Mus musculus Ovch2, Ovochymase-2

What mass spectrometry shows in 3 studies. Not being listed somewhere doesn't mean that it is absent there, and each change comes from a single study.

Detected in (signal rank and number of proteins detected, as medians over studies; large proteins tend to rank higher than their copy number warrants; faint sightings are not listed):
• sperm — no. 450 of 4200 (1 study)
• epididymal white adipose tissue — no. 2900 of 4400 (1 study)

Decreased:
• Adh5 knockout vs wild type, both bleomycin-treated — lung of adult C57BL/6J mice — 1.7× (n=3)